== exoX Exodeoxyribonuclease 10 in Escherichia coli ==

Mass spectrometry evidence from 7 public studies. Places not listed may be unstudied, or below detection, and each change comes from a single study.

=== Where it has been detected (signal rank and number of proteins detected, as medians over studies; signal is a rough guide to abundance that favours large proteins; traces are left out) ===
• cultured cells [rank 1700 of 2500 (5 studies, 1200 to 1800)]

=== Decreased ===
• editing-deficient IleRS vs wild-type IleRS, both with clpB deletion and valine added [Escherichia coli K-12 cells]: 1.9-fold (n=4)
• editing-deficient IleRS vs wild-type IleRS, both with clpB deletion and norvaline added [Escherichia coli K-12 cells]: 2.5-fold (n=4)
• valine added vs no addition, editing-deficient IleRS with clpB deletion [Escherichia coli K-12 cells]: 2-fold (n=4)
• norvaline added vs no addition, editing-deficient IleRS with clpB deletion [Escherichia coli K-12 cells]: 2.1-fold (n=4); this study has 2 more such comparisons

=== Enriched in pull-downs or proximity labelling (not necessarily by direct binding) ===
• DXPS pull-down vs blank control [pull-downs from Escherichia coli MG1655 lysate with His-tag immobilized DXPS]: quantified only in DXPS bait (n=3, technical repeats)